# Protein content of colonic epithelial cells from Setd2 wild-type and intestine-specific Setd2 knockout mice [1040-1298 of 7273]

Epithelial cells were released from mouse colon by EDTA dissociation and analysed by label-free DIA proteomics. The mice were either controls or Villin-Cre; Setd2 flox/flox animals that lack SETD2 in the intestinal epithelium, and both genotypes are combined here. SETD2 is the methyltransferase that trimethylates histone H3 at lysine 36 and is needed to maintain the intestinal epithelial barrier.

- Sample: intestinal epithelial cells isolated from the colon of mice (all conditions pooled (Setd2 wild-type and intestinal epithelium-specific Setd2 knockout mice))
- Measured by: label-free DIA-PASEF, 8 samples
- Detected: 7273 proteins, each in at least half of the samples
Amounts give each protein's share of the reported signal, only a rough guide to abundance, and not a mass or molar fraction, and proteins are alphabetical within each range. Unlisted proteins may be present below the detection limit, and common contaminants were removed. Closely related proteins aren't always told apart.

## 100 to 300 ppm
- Aadac – Arylacetamide deacetylase [Q99PG0]
- Aars1 – Alanine--tRNA ligase, cytoplasmic [Q8BGQ7]
- Abcf1 – ATP-binding cassette sub-family F member 1 [Q6P542]
- Abracl – Costars family protein ABRACL [Q4KML4]
- Acot7 – Cytosolic acyl coenzyme A thioester hydrolase [Q91V12]
- Acot8 – Acyl-coenzyme A thioesterase 8 [P58137]
- Acp6 – Lysophosphatidic acid phosphatase type 6 [Q8BP40]
- Acsm3 – Acyl-coenzyme A synthetase ACSM3, mitochondrial [Q3UNX5]
- Actn1 – Alpha-actinin-1 [Q7TPR4]
- Adh5 – Alcohol dehydrogenase class-3 [P28474]
- Adk – Adenosine kinase [P55264]
- Adss2 – Adenylosuccinate synthetase isozyme 2 [P46664]
- Agpat4 – 1-acyl-sn-glycerol-3-phosphate acyltransferase delta [Q8K4X7]
- Aimp1 – Aminoacyl tRNA synthase complex-interacting multifunctional protein 1 [P31230]
- Akr7a2 – Aflatoxin B1 aldehyde reductase member 2 [Q8CG76]
- Aldh18a1 – Delta-1-pyrroline-5-carboxylate synthase [Q9Z110]
- Aldh1a1 – Aldehyde dehydrogenase 1A1 [P24549]
- Ankfy1 – Rabankyrin-5 [Q810B6]
- Anxa5 – Annexin A5 [P48036]
- Ap2m1 – AP-2 complex subunit mu [P84091]
- Apex1 – DNA repair nuclease/redox regulator APEX1 [P28352]
- Apmap – Adipocyte plasma membrane-associated protein [Q9D7N9]
- Aqp4 – Aquaporin-4 [P55088]
- Arf6 – ADP-ribosylation factor 6 [P62331]
- Arglu1 – Arginine and glutamate-rich protein 1 [Q3UL36]
- Arl8b – ADP-ribosylation factor-like protein 8B [Q9CQW2]
- Asph – Aspartyl/asparaginyl beta-hydroxylase [Q8BSY0]
- Atad1 – Outer mitochondrial transmembrane helix translocase [Q9D5T0]
- Atad3a – ATPase family AAA domain-containing protein 3A [Q925I1]
- Atp12a – Potassium-transporting ATPase alpha chain 2 [Q9Z1W8]
- Atp6v0d1 – V-type proton ATPase subunit d 1 [P51863]
- Atp6v1b2 – V-type proton ATPase subunit B, brain isoform [P62814]
- Atp6v1e1 – V-type proton ATPase subunit E 1 [P50518]
- Atp6v1g1 – V-type proton ATPase subunit G 1 [Q9CR51]
- Baiap2l1 – BAR/IMD domain-containing adapter protein 2-like 1 [Q9DBJ3]
- Bak1 – Bcl-2 homologous antagonist/killer [O08734]
- Bcas1 – Breast carcinoma-amplified sequence 1 homolog [Q80YN3]
- Bclaf1 – Bcl-2-associated transcription factor 1 [Q8K019]
- Bphl – Serine hydrolase BPHL [Q8R164]
- Bpnt1 – 3'(2'),5'-bisphosphate nucleotidase 1 [Q9Z0S1]
- Cant1 – Soluble calcium-activated nucleotidase 1 [Q8VCF1]
- Capg – Macrophage-capping protein [P24452]
- Caprin1 – Caprin-1 [Q60865]
- Card19 – Caspase recruitment domain-containing protein 19 [Q9D1I2]
- Casp1 – Caspase-1 [P29452]
- Cbx5 – Chromobox protein homolog 5 [Q61686]
- Ccar1 – Cell division cycle and apoptosis regulator protein 1 [Q8CH18]
- Cd44 – CD44 antigen [P15379]
- Cd63 – CD63 antigen [P41731]
- Cdc5l – Cell division cycle 5-like protein [Q6A068]
- Cdipt – CDP-diacylglycerol--inositol 3-phosphatidyltransferase [Q8VDP6]
- Celf1 – CUGBP Elav-like family member 1 [P28659]
- Chchd7 – Coiled-coil-helix-coiled-coil-helix domain-containing protein 7 [Q8K2Q5]
- Chd4 – Chromodomain-helicase-DNA-binding protein 4 [Q6PDQ2]
- Ckb – Creatine kinase B-type [Q04447]
- Clca4a – Calcium-activated chloride channel regulator 4A [Q6Q473]
- Cnbp – CCHC-type zinc finger nucleic acid binding protein [P53996]
- Cndp2 – Cytosolic non-specific dipeptidase [Q9D1A2]
- Coa3 – Cytochrome c oxidase assembly factor 3 homolog, mitochondrial [Q9D2R6]
- Comtd1 – Catechol O-methyltransferase domain-containing protein 1 [Q8BIG7]
- Cpox – Oxygen-dependent coproporphyrinogen-III oxidase, mitochondrial [P36552]
- Cr1l – Complement component receptor 1-like protein [Q64735]
- Csnk1a1 – Casein kinase I isoform alpha [Q8BK63]
- Csnk2b – Casein kinase II subunit beta [P67871]
- Ctsa – Lysosomal protective protein [P16675]
- Dctn2 – Dynactin subunit 2 [Q99KJ8]
- Ddb1 – DNA damage-binding protein 1 [Q3U1J4]
- Ddt – D-dopachrome decarboxylase [O35215]
- Ddx1 – ATP-dependent RNA helicase DDX1 [Q91VR5]
- Ddx39a – ATP-dependent RNA helicase DDX39A [Q8VDW0]
- Dhrs4 – Dehydrogenase/reductase SDR family member 4 [Q99LB2]
- Dnaja1 – DnaJ homolog subfamily A member 1 [P63037]
- Dnajc3 – DnaJ homolog subfamily C member 3 [Q91YW3]
- Dnm2 – Dynamin-2 [P39054]
- Dock5 – Dedicator of cytokinesis protein 5 [B2RY04]
- Dpysl2 – Dihydropyrimidinase-related protein 2 [O08553]
- Duox2 – NAD(P)H oxidase (H2O2-forming) [A0A494BAW1]
- Eif2s2 – Eukaryotic translation initiation factor 2 subunit 2 [Q99L45]
- Eif2s3x – Eukaryotic translation initiation factor 2 subunit 3, X-linked [Q9Z0N1]
- Eif3b – Eukaryotic translation initiation factor 3 subunit B [Q8JZQ9]
- Emc2 – ER membrane protein complex subunit 2 [Q9CRD2]
- Entpd5 – Ectonucleoside triphosphate diphosphohydrolase 5 [Q9WUZ9]
- Epb41l3 – Band 4.1-like protein 3 [Q9WV92]
- Eprs1 – Bifunctional glutamate/proline--tRNA ligase [Q8CGC7]
- Eps8l3 – Epidermal growth factor receptor kinase substrate 8-like protein 3 [Q91WL0]
- Fam234a – Protein FAM234A [Q8C0Z1]
- Fam83h – Protein FAM83H [Q148V8]
- Fbp2 – Fructose-1,6-bisphosphatase isozyme 2 [P70695]
- Fdps – Farnesyl pyrophosphate synthase [Q920E5]
- Fhl1 – Four and a half LIM domains protein 1 [P97447]
- G6pdx – Glucose-6-phosphate 1-dehydrogenase X [Q00612]
- Galnt12 – Polypeptide N-acetylgalactosaminyltransferase 12 [Q8BGT9]
- Galnt3 – Polypeptide N-acetylgalactosaminyltransferase 3 [P70419]
- Galnt4 – Polypeptide N-acetylgalactosaminyltransferase 4 [O08832]
- Gatd3 – Glutamine amidotransferase-like class 1 domain-containing protein 3, mitochondrial [Q9D172]
- Gcdh – Glutaryl-CoA dehydrogenase, mitochondrial [Q60759]
- Gcnt3 – Beta-1,3-galactosyl-O-glycosyl-glycoprotein beta-1,6-N-acetylglucosaminyltransferase 3 [Q5JCT0]
- Gcsh – Glycine cleavage system H protein, mitochondrial [Q91WK5]
- Gfer – FAD-linked sulfhydryl oxidase ALR [P56213]
- Gfm1 – Elongation factor G, mitochondrial [Q8K0D5]
- Gfus – GDP-L-fucose synthase [P23591]
- Ggh – Gamma-glutamyl hydrolase [Q9Z0L8]
- Gipc2 – PDZ domain-containing protein GIPC2 [Q9Z2H7]
- Glrx – Glutaredoxin-1 [Q9QUH0]
- Glyr1 – Cytokine-like nuclear factor N-PAC [Q922P9]
- Gna13 – Guanine nucleotide-binding protein subunit alpha-13 [P27601]
- Golph3l – Golgi phosphoprotein 3-like [Q8R088]
- Gpx4 – Phospholipid hydroperoxide glutathione peroxidase GPX4 [O70325]
- Hacd3 – Very-long-chain (3R)-3-hydroxyacyl-CoA dehydratase 3 [Q8K2C9]
- Hcfc1 – Host cell factor 1 [Q61191]
- Hdgf – Hepatoma-derived growth factor [P51859]
- Hdhd3 – Haloacid dehalogenase-like hydrolase domain-containing protein 3 [Q9CYW4]
- Hgs – Hepatocyte growth factor-regulated tyrosine kinase substrate [Q99LI8]
- Hmgb3 – High mobility group protein B3 [O54879]
- Hnrnpr – Heterogeneous nuclear ribonucleoprotein Q [Q8VHM5]
- Hsd17b8 – (3R)-3-hydroxyacyl-CoA dehydrogenase [P50171]
- Itga2 – Integrin alpha-2 [Q62469]
- Itga3 – Integrin alpha-3 [Q62470]
- Itpr3 – Inositol 1,4,5-trisphosphate-gated calcium channel ITPR3 [P70227]
- Kras – GTPase KRas [P32883]
- Lamp2 – Lysosome-associated membrane glycoprotein 2 [P17047]
- Lcp1 – Plastin-2 [Q61233]
- Lonp1 – Lon protease homolog, mitochondrial [Q8CGK3]
- M6pr – Cation-dependent mannose-6-phosphate receptor [P24668]
- Mapk3 – Mitogen-activated protein kinase 3 [Q63844]
- Marcks – Myristoylated alanine-rich C-kinase substrate [P26645]
- Mars1 – Methionine--tRNA ligase, cytoplasmic [Q68FL6]
- Mccc1 – Methylcrotonoyl-CoA carboxylase subunit alpha, mitochondrial [Q99MR8]
- Mpc1 – Mitochondrial pyruvate carrier 1 [P63030]
- Mrpl19 – Large ribosomal subunit protein bL19m [Q9D338]
- Mrpl47 – Large ribosomal subunit protein uL29m [Q8K2Y7]
- Mrpl58 – Large ribosomal subunit protein mL62 [Q8R035]
- Mrpl9 – Large ribosomal subunit protein bL9m [Q99N94]
- Mrps18a – Large ribosomal subunit protein mL66 [Q99N85]
- Mrps22 – Small ribosomal subunit protein mS22 [Q9CXW2]
- Mrps6 – Small ribosomal subunit protein bS6m [P58064]
- Mt1 – Metallothionein-1 [P02802]
- Mthfd1 – C-1-tetrahydrofolate synthase, cytoplasmic [Q922D8]
- Mthfd1l – Monofunctional C1-tetrahydrofolate synthase, mitochondrial [Q3V3R1]
- Mtnd4 – NADH-ubiquinone oxidoreductase chain 4 [P03911]
- Mug1 – Murinoglobulin-1 [P28665]
- Mydgf – Myeloid-derived growth factor [Q9CPT4]
- Myl9 – Myosin regulatory light polypeptide 9 [Q9CQ19]
- Myo1c – Unconventional myosin-Ic [Q9WTI7]
- Myo5b – Unconventional myosin-Vb [P21271]
- Ncstn – Nicastrin [P57716]
- Ndufa3 – NADH dehydrogenase [ubiquinone] 1 alpha subcomplex subunit 3 [Q9CQ91]
- Ndufb2 – NADH dehydrogenase [ubiquinone] 1 beta subcomplex subunit 2, mitochondrial [Q9CPU2]
- Nfu1 – NFU1 iron-sulfur cluster scaffold homolog, mitochondrial [Q9QZ23]
- Nipsnap2 – Protein NipSnap homolog 2 [O55126]
- Noc3l – Nucleolar complex protein 3 homolog [Q8VI84]
- Nsf – Vesicle-fusing ATPase [P46460]
- Nup155 – Nuclear pore complex protein Nup155 [Q99P88]
- Pc – Pyruvate carboxylase, mitochondrial [Q05920]
- Pdcd6ip – Programmed cell death 6-interacting protein [Q9WU78]
- Pgm2 – Phosphopentomutase [Q7TSV4]
- Phf5a – PHD finger-like domain-containing protein 5A [P83870]
- Pik3c2g – Phosphatidylinositol 3-kinase C2 domain-containing subunit gamma [O70167]
- Pkp2 – Plakophilin-2 [Q9CQ73]
- Plekha6 – Pleckstrin homology domain-containing family A member 6 [Q7TQG1]
- Plin3 – Perilipin-3 [Q9DBG5]
- Plxnb2 – Plexin-B2 [B2RXS4]
- Pmpcb – Mitochondrial-processing peptidase subunit beta [Q9CXT8]
- Pnp – Purine nucleoside phosphorylase [P23492]
- Pof1b – Protein POF1B [Q8K4L4]
- Prpf8 – Pre-mRNA-processing-splicing factor 8 [Q99PV0]
- Prph – Peripherin [P15331]
- Psma3 – Proteasome subunit alpha type-3 [O70435]
- Psmb4 – Proteasome subunit beta type-4 [P99026]
- Psmb6 – Proteasome subunit beta type-6 [Q60692]
- Psmc1 – 26S proteasome regulatory subunit 4 [P62192]
- Psmc2 – 26S proteasome regulatory subunit 7 [P46471]
- Psmd2 – 26S proteasome non-ATPase regulatory subunit 2 [Q8VDM4]
- Ptbp3 – Polypyrimidine tract-binding protein 3 [Q8BHD7]
- Ptges2 – Prostaglandin E synthase 2 [Q8BWM0]
- Puf60 – Poly(U)-binding-splicing factor PUF60 [Q3UEB3]
- Pycr2 – Pyrroline-5-carboxylate reductase 2 [Q922Q4]
- Pzp – Pregnancy zone protein [Q61838]
- Rab25 – Ras-related protein Rab-25 [Q9WTL2]
- Rab3d – Ras-related protein Rab-3D [P35276]
- Rab8b – Ras-related protein Rab-8B [P61028]
- Rbm47 – RNA-binding protein 47 [Q91WT8]
- Rbm8a – RNA-binding protein 8A [Q9CWZ3]
- Reep5 – Receptor expression-enhancing protein 5 [Q60870]
- Reg4 – Regenerating islet-derived protein 4 [Q9D8G5]
- Rmdn1 – Regulator of microtubule dynamics protein 1 [Q9DCV4]
- Romo1 – Reactive oxygen species modulator 1 [P60603]
- Rps6ka1 – Ribosomal protein S6 kinase alpha-1 [P18653]
- Ruvbl1 – RuvB-like 1 [P60122]
- Safb – Scaffold attachment factor B1 [D3YXK2]
- Safb2 – Scaffold attachment factor B2 [Q80YR5]
- Samhd1 – Deoxynucleoside triphosphate triphosphohydrolase SAMHD1 [Q60710]
- Sdhd – Succinate dehydrogenase [ubiquinone] cytochrome b small subunit, mitochondrial [Q9CXV1]
- Sec11a – Signal peptidase complex catalytic subunit SEC11A [Q9R0P6]
- Sec11c – Signal peptidase complex catalytic subunit SEC11C [Q9D8V7]
- Sec23ip – SEC23-interacting protein [Q6NZC7]
- Sec24c – SEC24 homolog C, COPII coat complex component [G3X972]
- Sec31a – Protein transport protein Sec31A [Q3UPL0]
- Septin7 – Septin-7 [O55131]
- Septin9 – Septin-9 [Q80UG5]
- Serhl – Serine hydrolase-like protein [Q9EPB5]
- Serpinb6 – Serpin B6 [Q60854]
- Set – Protein SET [Q9EQU5]
- Sf3a3 – Splicing factor 3A subunit 3 [Q9D554]
- Sf3b5 – Splicing factor 3B subunit 5 [Q923D4]
- Sf3b6 – Splicing factor 3B subunit 6 [P59708]
- Sh3bgrl3 – SH3 domain-binding glutamic acid-rich-like protein 3 [Q91VW3]
- Sh3pxd2b – SH3 and PX domain-containing protein 2B [A2AAY5]
- Sil1 – Nucleotide exchange factor SIL1 [Q9EPK6]
- Skp1 – S-phase kinase-associated protein 1 [Q9WTX5]
- Slc30a5 – Proton-coupled zinc antiporter SLC30A5 [Q8R4H9]
- Slc44a1 – Choline transporter-like protein 1 [Q6X893]
- Slc67a1 – Solute carrier family 22 member 18 [Q78KK3]
- Smc1a – Structural maintenance of chromosomes protein 1A [Q9CU62]
- Snrnp40 – U5 small nuclear ribonucleoprotein 40 kDa protein [Q6PE01]
- Snx9 – Sorting nexin-9 [Q91VH2]
- Son – Protein SON [Q9QX47]
- Spcs1 – Signal peptidase complex subunit 1 [Q9D958]
- Spink1 – Serine protease inhibitor Kazal-type 1 [P09036]
- Spr – Sepiapterin reductase [Q64105]
- Srsf5 – Serine/arginine-rich splicing factor 5 [O35326]
- Ssbp1 – Single-stranded DNA-binding protein, mitochondrial [Q9CYR0]
- St14 – Suppressor of tumorigenicity 14 protein homolog [P56677]
- Stim1 – Stromal interaction molecule 1 [P70302]
- Sumo1 – Small ubiquitin-related modifier 1 [P63166]
- Tars1 – Threonine--tRNA ligase 1, cytoplasmic [Q9D0R2]
- Tax1bp3 – Tax1-binding protein 3 [Q9DBG9]
- Tfam – Transcription factor A, mitochondrial [P40630]
- Tgoln1 – Trans-Golgi network integral membrane protein 1 [Q62313]
- Thrap3 – Thyroid hormone receptor-associated protein 3 [Q569Z6]
- Timm10 – Mitochondrial import inner membrane translocase subunit Tim10 [P62073]
- Timm44 – Mitochondrial import inner membrane translocase subunit TIM44 [O35857]
- Timm8b – Mitochondrial import inner membrane translocase subunit Tim8 B [P62077]
- Tm9sf1 – Transmembrane 9 superfamily member 1 [Q9DBU0]
- Tmco1 – Calcium load-activated calcium channel [Q921L3]
- Tmed4 – Transmembrane emp24 domain-containing protein 4 [Q8R1V4]
- Tmed5 – Transmembrane emp24 domain-containing protein 5 [Q9CXE7]
- Tmem109 – Voltage-gated monoatomic cation channel TMEM109 [Q3UBX0]
- Tmem214 – Transmembrane protein 214 [Q8BM55]
- Tmem254 – Transmembrane protein 254 [P0DN89]
- Tmf1 – TATA element modulatory factor [B9EKI3]
- Tmx1 – Thioredoxin-related transmembrane protein 1 [Q8VBT0]
- Tomm20 – Mitochondrial import receptor subunit TOM20 homolog [Q9DCC8]
- Tomm70 – Mitochondrial import receptor subunit TOM70 [Q9CZW5]
- Top1 – DNA topoisomerase 1 [Q04750]
- Tpp1 – Tripeptidyl-peptidase 1 [O89023]
- Tsfm – Elongation factor Ts, mitochondrial [Q9CZR8]
- Tspo – Translocator protein [P50637]
- Txnl1 – Thioredoxin-like protein 1 [Q8CDN6]
- Ube2d3/Ube2d2 – Ubiquitin-conjugating enzyme E2 D3 [P61079]
- Ube2i – SUMO-conjugating enzyme UBC9 [P63280]
- Ubtf – Nucleolar transcription factor 1 [P25976]
- Usp14 – Ubiquitin carboxyl-terminal hydrolase 14 [Q9JMA1]
- Utp20 – Small subunit processome component 20 homolog [Q5XG71]
- Vapb – Vesicle-associated membrane protein-associated protein B [Q9QY76]
- Vkorc1 – Vitamin K epoxide reductase complex subunit 1 [Q9CRC0]
- Vwa5a – von Willebrand factor A domain-containing protein 5A [Q99KC8]
- Yme1l1 – ATP-dependent zinc metalloprotease YME1L1 [O88967]
- Zdhhc13 – Palmitoyltransferase ZDHHC13 [Q9CWU2]